== Chlorocebus sabaeus RIPK2 Receptor interacting serine/threonine kinase 2 ==

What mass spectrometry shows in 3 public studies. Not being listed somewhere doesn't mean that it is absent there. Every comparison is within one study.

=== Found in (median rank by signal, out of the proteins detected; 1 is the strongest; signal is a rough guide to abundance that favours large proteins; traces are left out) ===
  Vero E6 cells: rank 1800 of 4000 (1 study)
  COS-7 cells: rank 3700 of 7900 (1 study)
  Vero E6 cells (Chlorocebus sabaeus with Severe acute respiratory syndrome coronavirus 2): rank 3200 of 5200 (2 studies, 2100 to 4300)